# Glrx2 Glutaredoxin-2, mitochondrial, Rattus norvegicus [Q6AXW1]

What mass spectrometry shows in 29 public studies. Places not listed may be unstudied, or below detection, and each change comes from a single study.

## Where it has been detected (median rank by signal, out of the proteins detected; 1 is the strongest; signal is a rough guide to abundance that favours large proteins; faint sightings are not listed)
- INS-1E cells — #2000 of 10000 (1 study)
- frontal cortex — #2000 of 5800 (2 studies, 1800 to 2200)
- left ventricle — #2200 of 5400 (1 study)
- right ventricle — #2200 of 5300 (1 study)
- lateral septum — #2000 of 3800 (1 study)
- brain — #2500 of 5500 (2 studies, 1800 to 3200)
- hippocampus — #2700 of 6400 (4 studies, 1900 to 2900)
- kidney tubules — #2600 of 5900 (1 study)
- atrial cardiomyocytes — #2400 of 4400 (1 study)
- cardiomyocytes — #2300 of 4000 (1 study)
- testis — #2000 of 2900 (1 study)
- heart left ventricle — #2200 of 3300 (1 study)
- cultured neuronal cells — #3100 of 6300 (1 study)
- heart — #2600 of 4200 (7 studies, 770 to 3700)
- INS-1 cells — #2900 of 5000 (1 study)
- right atrium — #3100 of 5700 (1 study)
- left atrium — #3200 of 5600 (1 study)
- bone marrow mesenchymal stromal cells — #3900 of 7300 (1 study)
- neurointermediate lobe of pituitary — #4200 of 7400 (2 studies, 4100 to 4200)
- spinal cord — #3800 of 5700 (2 studies, 3000 to 4500)
- liver — #3800 of 5900 (2 studies, 3100 to 4600)
- kidney — #4500 of 7600 (2 studies, 4300 to 4700)

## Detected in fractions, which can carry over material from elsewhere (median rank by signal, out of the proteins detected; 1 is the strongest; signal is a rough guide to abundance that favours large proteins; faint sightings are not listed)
- INS-1E cells, membranes — #940 of 9300 (1 study)
- frontal cortex, synaptosomes — #1900 of 6700 (1 study)

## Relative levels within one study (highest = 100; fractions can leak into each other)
- left ventricle 100, right ventricle 98, right atrium 49, left atrium 35
- fractions of INS-1E cells: membranes 100, whole 41, nucleus 15, cytoplasm 2

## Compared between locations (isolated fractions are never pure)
- Rattus norvegicus INS-1E cells; cytoplasm vs total lysate: 24x lower (n=3)
- Rattus norvegicus INS-1E cells; membrane fraction vs total lysate: 2x higher (n=3)
- Rattus norvegicus INS-1E cells; nucleus vs total lysate: 2.8x lower (n=3)
- heart tissue of rats; left atrium vs left ventricle: 2.6x lower (n=3)
- heart tissue of rats; right atrium vs right ventricle: 2x lower (n=3)